== Guanine nucleotide-binding protein subunit beta 1 (GPB1) in Saccharomyces cerevisiae ==

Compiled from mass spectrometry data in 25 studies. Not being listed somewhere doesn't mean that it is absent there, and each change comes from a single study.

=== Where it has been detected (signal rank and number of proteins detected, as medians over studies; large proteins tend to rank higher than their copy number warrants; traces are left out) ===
cultured cells  no. 2400 of 3900 (18 studies, middle half 2000 to 2700)

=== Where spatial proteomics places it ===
cytosol  yeast cells

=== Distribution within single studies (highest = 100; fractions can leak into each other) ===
fractions of cultured cells: crude membranes 100, carbonate-washed membranes 60, whole 59, ER membranes, Rtn1 immunoisolation 35

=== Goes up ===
tunicamycin (4 h) vs untreated, in rpn4 deletion cells [wild-type Saccharomyces cerevisiae cells grown in SCD medium]: 1.7x (n=4)
nitrogen limitation (C/N 30) vs carbon limitation [Saccharomyces cerevisiae chemostat cultures at dilution rate 0.2 per hour]: 1.7x (n=2)
nitrogen limitation (C/N 50) vs carbon limitation [Saccharomyces cerevisiae chemostat cultures at dilution rate 0.2 per hour]: 1.8x (n=2)
nitrogen limitation (C/N 115) vs carbon limitation [Saccharomyces cerevisiae chemostat cultures at dilution rate 0.2 per hour]: 2.1x (n=2)
37 °C for 60 min vs 25 °C, Hsf1-depleted Msn2/4-deleted cells [Saccharomyces cerevisiae cells]: 3.3x (n=3)
Hsf1 depletion with Msn2/Msn4 deletion vs wild type, at 37 °C for 60 min [Saccharomyces cerevisiae cells]: 2.5x (n=3)
42 °C for 30 min vs 25 °C, control strain [Saccharomyces cerevisiae anchor-away strain cells]: 2.4x (n=3)
Hsf1 depletion with Msn2/Msn4 deletion vs control strain, at 37 °C for 30 min [Saccharomyces cerevisiae anchor-away strain cells]: 4.2x (n=3)
spe1 deletion vs wild type, both under 6 h nitrogen starvation [Saccharomyces cerevisiae BY4741 yeast cells]: 1.8x (n=4)
ethanol vs glucose as carbon source, wild type [Saccharomyces cerevisiae cells]: 1.6x (n=4)

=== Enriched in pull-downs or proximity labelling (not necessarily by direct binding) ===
Mcm4-GFP pull-down vs untagged control, both with MMS [GFP-trap pull-downs from Saccharomyces cerevisiae W303 cells]: quantified only in Mcm4-GFP, MMS (n=3)

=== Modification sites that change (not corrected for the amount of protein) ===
S483 phosphorylation (Q08886): nitrogen starvation vs exponential growth, wild type [Saccharomyces cerevisiae wild-type cells grown in synthetic dextrose complete medium]: 1.6x higher (n=6)
S485 phosphorylation (Q08886): nitrogen starvation vs exponential growth, wild type [Saccharomyces cerevisiae wild-type cells grown in synthetic dextrose complete medium]: 2.3x higher (n=6)
S692 phosphorylation (Q08886): 8 days of starvation vs exponential growth, both untreated [Saccharomyces cerevisiae cells grown in SD medium]: 3.4x higher (n=3)
S696 phosphorylation (Q08886): 8 days of starvation vs exponential growth, both untreated [Saccharomyces cerevisiae cells grown in SD medium]: 3.4x higher (n=3)
T700 phosphorylation (Q08886): 8 days of starvation vs exponential growth, both untreated [Saccharomyces cerevisiae cells grown in SD medium]: 5.4x higher (n=3)